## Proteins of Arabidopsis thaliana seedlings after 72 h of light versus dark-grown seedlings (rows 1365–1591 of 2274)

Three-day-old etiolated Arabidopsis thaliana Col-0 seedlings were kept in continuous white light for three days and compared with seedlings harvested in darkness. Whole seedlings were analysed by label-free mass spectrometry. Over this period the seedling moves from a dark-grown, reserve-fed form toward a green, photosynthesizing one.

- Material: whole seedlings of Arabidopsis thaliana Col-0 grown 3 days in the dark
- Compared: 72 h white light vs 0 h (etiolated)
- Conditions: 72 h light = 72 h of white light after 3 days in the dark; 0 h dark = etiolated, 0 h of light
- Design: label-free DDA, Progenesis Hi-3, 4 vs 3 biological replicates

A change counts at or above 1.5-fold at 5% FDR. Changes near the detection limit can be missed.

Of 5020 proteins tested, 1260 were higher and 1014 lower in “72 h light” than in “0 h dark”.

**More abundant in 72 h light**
- Outer envelope pore protein 16-1, chloroplastic (OEP161)  3×, 4/4 agree
- Peptidyl-prolyl cis-trans isomerase FKBP13, chloroplastic (FKBP13)  3×, 4/4 agree
- Superoxide dismutase [Fe] 2, chloroplastic (FSD2)  3×, 4/4 agree
- NAD(P)H-quinone oxidoreductase subunit S, chloroplastic (ndhS)  3×, 4/4 agree
- acid phosphatase (At3g44620)  3×, 4/4 agree
- 7-hydroxymethyl chlorophyll a reductase, chloroplastic (HCAR)  3×, 4/4 agree
- Long-chain-fatty-acid--[acyl-carrier-protein] ligase AEE15, chloroplastic (AAE15)  2.9×, 4/4 agree
- Threonine dehydratase biosynthetic, chloroplastic (OMR1)  2.9×, 4/4 agree
- Peptide deformylase 1A, chloroplastic/mitochondrial (PDF1A)  2.9×, 4/4 agree
- Malonate--CoA ligase (AAE13)  2.9×, 4/4 agree
- GATA-type transcription activator N-terminal domain-containing protein (At3g56290)  2.9×, 4/4 agree
- AT3G52230.1  2.9×, 4/4 agree
- Protein ABCI7, chloroplastic (ABCI7)  2.9×, 4/4 agree
- Aldehyde dehydrogenase family 3 member I1, chloroplastic (ALDH3I1)  2.9×, 4/4 agree
- At5g22020 (At5g22020)  2.9×, 4/4 agree
- Thioredoxin F2, chloroplastic (At5g16400)  2.9×, 4/4 agree
- AT5G42070.1  2.9×, 4/4 agree
- AIG2-like protein C (AIG2LC)  2.9×, 4/4 agree
- Peptidyl-prolyl cis-trans isomerase FKBP17-2, chloroplastic (FKBP17-2)  2.8×, 4/4 agree
- Glyoxylate/succinic semialdehyde reductase 2, chloroplastic (GLYR2)  2.8×, 4/4 agree
- Glucose-6-phosphate 1-dehydrogenase 5, cytoplasmic (G6PD5)  2.8×, 4/4 agree
- Rho-N domain-containing protein 1, chloroplastic (RHON1)  2.8×, 4/4 agree
- Polyribonucleotide nucleotidyltransferase 1, chloroplastic (PNP1)  2.8×, 4/4 agree
- AT3g28220/T19D11_3 (At3g28220)  2.8×, 4/4 agree
- Alpha-amylase 1 (AMY1)  2.8×, 4/4 agree
- Two-component response regulator ARR18 (ARR18/ARR11/ARR14/…)  2.8×, 4/4 agree
- Acyl carrier protein 4, chloroplastic (ACP4)  2.8×, 4/4 agree
- Magnesium-protoporphyrin IX monomethyl ester [oxidative] cyclase, chloroplastic (CRD1)  2.8×, 4/4 agree
- Inner membrane protein ALBINO3, chloroplastic (ALB3)  2.8×, 4/4 agree
- indole-3-glycerol-phosphate synthase (At5g48220)  2.8×, 4/4 agree
- Alanine--tRNA ligase, chloroplastic/mitochondrial (EMB86)  2.8×, 4/4 agree
- Cysteine desulfurase 1, chloroplastic (NFS2)  2.8×, 4/4 agree
- Fructose-1,6-bisphosphatase, cytosolic (CYFBP)  2.8×, 4/4 agree
- Uncharacterized protein (At1g33810)  2.8×, 4/4 agree
- Thylakoid lumenal 17.9 kDa protein, chloroplastic (At4g24930)  2.8×, 4/4 agree
- AT5G08540.1  2.8×, 4/4 agree
- Peptide chain release factor PrfB1, chloroplastic (PRFB1)  2.8×, 4/4 agree
- Protein TAB2 homolog, chloroplastic (ATAB2)  2.8×, 4/4 agree
- 4-alpha-glucanotransferase DPE2 (DPE2)  2.8×, 4/4 agree
- Probable transcriptional regulatory protein At2g25830 (At2g25830)  2.8×, 4/4 agree
- Glucose-6-phosphate 1-dehydrogenase 1, chloroplastic (G6PD1)  2.8×, 4/4 agree
- Calcium-dependent protein kinase 32 (CPK32)  2.8×, 4/4 agree
- Phosphoethanolamine N-methyltransferase 2 (NMT2)  2.8×, 4/4 agree
- Clathrin heavy chain 1 (CHC1)  2.7×, 4/4 agree
- Tautomerase/MIF superfamily protein (At5g01650)  2.7×, 4/4 agree
- Glutamate synthase 1 [NADH], chloroplastic (GLT1)  2.7×, 4/4 agree
- Uncharacterized protein (At4g24175)  2.7×, 4/4 agree
- ATP-dependent Clp protease proteolytic subunit-related protein 1, chloroplastic (CLPR1)  2.7×, 4/4 agree
- Cell division protein FtsZ homolog 1, chloroplastic (FTSZ1)  2.7×, 4/4 agree
- Translocase of chloroplast 33, chloroplastic (TOC33)  2.7×, 4/4 agree
- Probable plastid-lipid-associated protein 13, chloroplastic (PAP13)  2.7×, 4/4 agree
- 2-isopropylmalate synthase 2, chloroplastic (IPMS2)  2.7×, 4/4 agree
- Membrane-associated protein VIPP1, chloroplastic (VIPP1)  2.7×, 4/4 agree
- Carbamoyl phosphate synthase small chain, chloroplastic (CARA)  2.7×, 4/4 agree
- Glucose-6-phosphate 1-dehydrogenase 3, chloroplastic (G6PD3)  2.7×, 4/4 agree
- Starch synthase 3, chloroplastic/amyloplastic (SS3)  2.7×, 4/4 agree
- Phenylalanine ammonia-lyase 3 (PAL3)  2.7×, 4/4 agree
- D-glycerate 3-kinase, chloroplastic (GLYK)  2.7×, 4/4 agree
- Translocase of chloroplast 159, chloroplastic (TOC159)  2.7×, 4/4 agree
- Heat shock protein 90-5, chloroplastic (HSP90-5)  2.7×, 4/4 agree
- Bystin (ENP1)  2.7×, 4/4 agree
- Magnesium-chelatase subunit ChlH, chloroplastic (CHLH)  2.7×, 4/4 agree
- RRM domain-containing protein (At4g24270)  2.7×, 4/4 agree
- Uncharacterized protein At1g72480 (At1g72480)  2.7×, 4/4 agree
- At2g44230/F4I1.4 (At2g44230)  2.7×, 4/4 agree
- Glycerol-3-phosphate acyltransferase, chloroplastic (ATS1)  2.7×, 4/4 agree
- Leucine-rich repeat (LRR) family protein (At1g33600)  2.7×, 4/4 agree
- MGS-like domain-containing protein (At2g35040)  2.6×, 4/4 agree
- (thale cress) hypothetical protein (At1g68300)  2.6×, 4/4 agree
- Photosystem I assembly factor PSA3, chloroplastic (PSA3)  2.6×, 4/4 agree
- NifU-like protein 1, chloroplastic (NIFU1)  2.6×, 4/4 agree
- Putative L-ascorbate peroxidase 6 (APX6)  2.6×, 4/4 agree
- Pre-mRNA cleavage factor Im 25 kDa subunit 2 (CFIS2)  2.6×, 4/4 agree
- Anthranilate synthase beta subunit 1, chloroplastic (ASB1)  2.6×, 4/4 agree
- Isoleucine--tRNA ligase, chloroplastic/mitochondrial (OVA2)  2.6×, 4/4 agree
- Polyadenylate-binding protein RBP45B (RBP45B)  2.6×, 4/4 agree
- Phosphoglycerate mutase-like protein 1 (At5g64460)  2.6×, 4/4 agree
- Glucose-6-phosphate 1-dehydrogenase 6, cytoplasmic (G6PD6)  2.6×, 4/4 agree
- Glutamate--tRNA ligase, chloroplastic/mitochondrial (OVA3)  2.6×, 4/4 agree
- GDP-mannose 3,5-epimerase (At5g28840)  2.6×, 4/4 agree
- Adenylate kinase 5, chloroplastic (At5g35170)  2.6×, 4/4 agree
- Homeobox protein knotted-1-like 4 (KNAT4)  2.6×, 4/4 agree
- MLP-like protein 43 (MLP43)  2.6×, 4/4 agree
- AT4G39960.1  2.6×, 4/4 agree
- Zinc-finger homeodomain protein 1 (ZHD1)  2.6×, 4/4 agree
- Probable N-acetyl-gamma-glutamyl-phosphate reductase, chloroplastic (At2g19940)  2.6×, 4/4 agree
- Phospholipid hydroperoxide glutathione peroxidase 1, chloroplastic (GPX1)  2.6×, 4/4 agree
- ATP-dependent Clp protease proteolytic subunit-related protein 2, chloroplastic (CLPR2)  2.6×, 4/4 agree
- Putative DUF21 domain-containing protein At3g13070, chloroplastic (CBSDUFCH1)  2.6×, 4/4 agree
- ABC transporter I family member 6, chloroplastic (ABCI6)  2.6×, 4/4 agree
- Bifunctional L-3-cyanoalanine synthase/cysteine synthase C1, mitochondrial (CYSC1)  2.6×, 4/4 agree
- Light-harvesting complex-like protein 3 isotype 1, chloroplastic (LIL3.1)  2.6×, 4/4 agree
- soluble epoxide hydrolase (At4g02340)  2.6×, 4/4 agree
- Transcription initiation factor TFIID subunit 9 (TAF9)  2.6×, 4/4 agree
- Protein ACTIVITY OF BC1 COMPLEX KINASE 8, chloroplastic (ABC1K8)  2.6×, 4/4 agree
- Cysteine--tRNA ligase, chloroplastic/mitochondrial (SYCO)  2.6×, 4/4 agree
- UDP-glycosyltransferase 74D1 (UGT74D1)  2.6×, 4/4 agree
- Thermosome subunit gamma (At5g19540)  2.5×, 4/4 agree
- Uncharacterized protein AT4g13350 (At4g13350)  2.5×, 4/4 agree
- Uroporphyrinogen-III synthase, chloroplastic (UROS)  2.5×, 4/4 agree
- Diphthine--ammonia ligase (At3g04480)  2.5×, 4/4 agree
- Semialdehyde dehydrogenase family protein (At1g14810)  2.5×, 4/4 agree
- Serine/arginine-rich SC35-like splicing factor SCL30A (SCL30A)  2.5×, 4/4 agree
- Peptidyl-prolyl cis-trans isomerase FKBP53 (FKBP53)  2.5×, 4/4 agree
- ATP-dependent Clp protease proteolytic subunit 4, chloroplastic (CLPP4)  2.5×, 4/4 agree
- Chaperonin 60 subunit beta 3, chloroplastic (CPN60B3)  2.5×, 4/4 agree
- Bet v I/Major latex protein domain-containing protein (At4g23670)  2.5×, 4/4 agree
- UDP-glycosyltransferase 72B1 (UGT72B1)  2.5×, 4/4 agree
- UDP-glycosyltransferase 75D1 (UGT75D1)  2.5×, 4/4 agree
- Protein IN CHLOROPLAST ATPASE BIOGENESIS, chloroplastic (PAB)  2.5×, 4/4 agree
- Protein TIC110, chloroplastic (TIC110)  2.5×, 4/4 agree
- Translocase of chloroplast 34, chloroplastic (TOC34)  2.5×, 4/4 agree
- Bifunctional aspartokinase/homoserine dehydrogenase 1, chloroplastic (AKHSDH1)  2.5×, 4/4 agree

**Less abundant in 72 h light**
- Malate dehydrogenase 1, peroxisomal (PMDH1)  1.9×, 4/4 agree
- Profilin-1 (PRF1)  1.9×, 4/4 agree
- Acyl-coenzyme A oxidase 4, peroxisomal (ACX4)  1.9×, 4/4 agree
- Fimbrin-5 (FIM5/FIM1/FIM2)  1.9×, 4/4 agree
- Tubulin beta-4 chain (TUBB4)  1.9×, 4/4 agree
- Ras-related protein RABD1 (RABD1)  1.9×, 4/4 agree
- Small COPII coat GTPase SAR1A (SAR1A)  1.9×, 4/4 agree
- Small COPII coat GTPase SAR1B (SAR1B)  1.9×, 4/4 agree
- (thale cress) hypothetical protein (At5g23400)  1.9×, 4/4 agree
- Glutamate decarboxylase 1 (GAD1/GAD4/GAD3)  1.9×, 4/4 agree
- Signal recognition particle subunit SRP72 (At1g67680)  1.9×, 4/4 agree
- KH domain-containing protein (At1g33680)  1.9×, 4/4 agree
- Subtilisin-like protease SBT1.8 (SBT1.8)  1.9×, 4/4 agree
- Ribosomal protein L12/ ATP-dependent Clp protease adaptor protein ClpS family protein (At3g06040)  1.9×, 4/4 agree
- Vacuolar protein sorting-associated protein 20 homolog 1 (VPS20.1)  1.9×, 4/4 agree
- (thale cress) hypothetical protein (At5g20550)  1.9×, 4/4 agree
- At1g04040/F21M11_2 (At1g04040)  1.9×, 4/4 agree
- Protein disulfide isomerase-like 1-2 (PDIL1-2)  1.9×, 4/4 agree
- Uncharacterized protein (At1g15230)  1.9×, 4/4 agree
- Peptide N-acetyl-beta-D-glucosaminyl asparaginase amidase A N-terminal domain-containing protein (At3g14920)  1.9×, 4/4 agree
- DNA damage-repair/toleration protein DRT102 (DRT102)  1.9×, 4/4 agree
- E3 ubiquitin-protein ligase UPL3 (UPL3)  1.9×, 4/4 agree
- Alpha-mannosidase 2 (GMII)  1.9×, 4/4 agree
- GLABROUS1 enhancer-binding protein-like (GEBPL)  1.9×, 4/4 agree
- Leucine-rich repeat (LRR) family protein (At3g15410)  1.8×, 4/4 agree
- Protein disulfide isomerase-like 1-3 (PDIL1-3)  1.8×, 4/4 agree
- Binding partner of ACD11 1 (BPA1)  1.8×, 4/4 agree
- Clathrin light chain 3 (At3g51890)  1.8×, 4/4 agree
- Pinin/SDK/MemA protein domain-containing protein (At1g15200)  1.8×, 4/4 agree
- Transmembrane 9 superfamily member 11 (TMN11)  1.8×, 4/4 agree
- Oxysterol-binding protein-related protein 3B (ORP3B)  1.8×, 4/4 agree
- Endoglucanase 10 (At1g75680/At1g19940)  1.8×, 4/4 agree
- Beta-adaptin-like protein B (BETAB-AD)  1.8×, 4/4 agree
- Mitochondrial import receptor subunit TOM20-3 (TOM20-3)  1.8×, 4/4 agree
- Pectinesterase, putative (At1g76160)  1.8×, 4/4 agree
- Plant intracellular Ras-group-related LRR protein 9 (PIRL9)  1.8×, 4/4 agree
- Aquaporin TIP2-3 (TIP2-3)  1.8×, 4/4 agree
- Prolyl 4-hydroxylase 5 (P4H5/P4H3/P4H11)  1.8×, 4/4 agree
- Mannosyl-oligosaccharide 1,2-alpha-mannosidase MNS1 (MNS1)  1.8×, 4/4 agree
- 3-ketoacyl-CoA thiolase 2, peroxisomal (PED1)  1.8×, 4/4 agree
- Transmembrane 9 superfamily member 8 (TMN8)  1.8×, 4/4 agree
- AT5G43960.1  1.8×, 4/4 agree
- Eukaryotic translation initiation factor isoform 4E (EIF(ISO)4E)  1.8×, 4/4 agree
- Isocitrate dehydrogenase [NAD] regulatory subunit 1, mitochondrial (IDH1)  1.8×, 4/4 agree
- Beta-galactosidase 4 (BGAL4/BGAL12/BGAL7)  1.8×, 4/4 agree
- Glyceraldehyde-3-phosphate dehydrogenase GAPCP1, chloroplastic (GAPCP1)  1.8×, 4/4 agree
- (thale cress) hypothetical protein (At1g05270)  1.8×, 4/4 agree
- 24-methylenesterol C-methyltransferase 3 (SMT3)  1.8×, 4/4 agree
- Ras-related protein RABC2a (RABC2A)  1.8×, 4/4 agree
- Dihydropyrimidine dehydrogenase (NADP(+)), chloroplastic (PYD1)  1.8×, 4/4 agree
- RmlC-like jelly roll fold protein (At1g19130)  1.8×, 4/4 agree
- Calreticulin-2 (CRT2)  1.8×, 4/4 agree
- Ureidoglycolate hydrolase (UAH)  1.8×, 4/4 agree
- Polyadenylate-binding protein-interacting protein 3 (CID3)  1.8×, 4/4 agree
- Calcium-dependent protein kinase 9 (CPK9/CPK19)  1.8×, 4/4 agree
- Coatomer subunit delta (At5g05010)  1.8×, 4/4 agree
- ADP-ribosylation factor GTPase-activating protein AGD7 (AGD7)  1.8×, 4/4 agree
- Prefoldin subunit 1 (PFD1)  1.8×, 4/4 agree
- Transketolase-2, chloroplastic (TKL-2)  1.8×, 4/4 agree
- Flocculation protein (DUF1296) (At3g07660)  1.8×, 4/4 agree
- Succinate--CoA ligase [ADP-forming] subunit alpha-2, mitochondrial (At5g23250)  1.8×, 4/4 agree
- Auxin-responsive GH3 family protein (At5g13360)  1.8×, 4/4 agree
- Peptide methionine sulfoxide reductase A2 (MRSA2)  1.8×, 4/4 agree
- ER membrane protein complex subunit 4 (At5g10780)  1.8×, 4/4 agree
- Uncharacterized protein At4g01290 (At4g01290)  1.8×, 4/4 agree
- Protein ECERIFERUM 2 (CER2)  1.8×, 4/4 agree
- At4g36190 (At4g36190)  1.8×, 4/4 agree
- Eukaryotic translation initiation factor 5A-2 (ELF5A-2)  1.8×, 4/4 agree
- Probable 6-phosphogluconolactonase 4 (PGL4)  1.8×, 4/4 agree
- Protein ROOT HAIR DEFECTIVE 3 (RHD3)  1.8×, 4/4 agree
- Uclacyanin-2 (At2g44790)  1.8×, 4/4 agree
- Serine carboxypeptidase-like 25 (SCPL25)  1.8×, 4/4 agree
- Nuclear pore complex protein NUP58 (NUP58)  1.8×, 4/4 agree
- Pollen Ole e 1 allergen and extensin family protein (At2g34700)  1.8×, 4/4 agree
- Ubiquitin-conjugating enzyme E2 variant 1D (UEV1D)  1.8×, 4/4 agree
- Ubiquitin-conjugating enzyme E2 variant 1C (UEV1C)  1.8×, 4/4 agree
- Probable cinnamyl alcohol dehydrogenase 1 (CAD1)  1.8×, 4/4 agree
- ATPase 2, plasma membrane-type (AHA2)  1.8×, 4/4 agree
- SufE-like protein 1, chloroplastic/mitochondrial (SUFE1)  1.8×, 4/4 agree
- Calmodulin binding protein PICBP (PICBP)  1.8×, 4/4 agree
- Secretory carrier-associated membrane protein 3 (SCAMP3)  1.8×, 4/4 agree
- Hydroxyproline O-arabinosyltransferase 1 (HPAT1)  1.8×, 4/4 agree
- Enhancer of mRNA-decapping protein 4 (VCS)  1.8×, 4/4 agree
- MA3 DOMAIN-CONTAINING TRANSLATION REGULATORY FACTOR 1 (MRF1)  1.8×, 4/4 agree
- Proteasome subunit beta type-2-B (PBD2)  1.8×, 4/4 agree
- NAD(P)-linked oxidoreductase superfamily protein (At2g21260)  1.8×, 4/4 agree
- AT-rich interactive domain-containing protein 3 (ARID3)  1.8×, 4/4 agree
- glucose-6-phosphate 1-epimerase (At4g25900)  1.8×, 4/4 agree
- Coatomer subunit beta-1 (At4g31480)  1.8×, 4/4 agree
- Translationally-controlled tumor protein 1 (TCTP1/TCTP2)  1.7×, 4/4 agree
- Subtilisin-like protease SBT1.7 (SBT1.7)  1.7×, 4/4 agree
- Protein MODIFIED TRANSPORT TO THE VACUOLE 1 (MTV1)  1.7×, 4/4 agree
- Myb-like protein X (At4g33740)  1.7×, 4/4 agree
- (thale cress) hypothetical protein (At3g04710)  1.7×, 4/4 agree
- Mitogen-activated protein kinase 3 (MPK3)  1.7×, 4/4 agree
- Uncharacterized protein (At1g20430)  1.7×, 4/4 agree
- G-protein coupled receptor (At4g36440)  1.7×, 4/4 agree
- Proline-rich receptor-like kinase, putative (DUF1421) (At3g01560)  1.7×, 4/4 agree
- Cytochrome P450 83B1 (CYP83B1)  1.7×, 4/4 agree
- AR401 (At1g66680)  1.7×, 4/4 agree
- Protein disulfide-isomerase 5-1 (PDIL5-1)  1.7×, 4/4 agree
- Actin-7 (ACT7)  1.7×, 4/4 agree
- Mitogen-activated protein kinase 6 (MPK6)  1.7×, 4/4 agree
- Protein groES (At1g23100)  1.7×, 4/4 agree
- Tubulin-folding cofactor B (TFCB)  1.7×, 4/4 agree
- Thiohydroximate-O-sulfate sulfur/sulfate-lyase (nitrile-forming) NSP2 (NSP2)  1.7×, 4/4 agree
- Peptidyl-prolyl cis-trans isomerase FKBP15-1 (FKBP15-1)  1.7×, 4/4 agree
- Bifunctional dTDP-4-dehydrorhamnose 3,5-epimerase/dTDP-4-dehydrorhamnose reductase (NRS/ER)  1.7×, 4/4 agree
- Transmembrane protein (At3g07460)  1.7×, 4/4 agree
- Cleavage and polyadenylation specificity factor subunit 1 (CPSF160)  1.7×, 4/4 agree
- Protein SRC2 homolog (SRC2)  1.7×, 4/4 agree
- Aquaporin PIP2-3 (PIP2-3)  1.7×, 4/4 agree
- Probable disease resistance protein At5g45490 (At5g45490)  1.7×, 4/4 agree
- 26S proteasome regulatory subunit 6A homolog A (RPT5A/RPT5B)  1.7×, 4/4 agree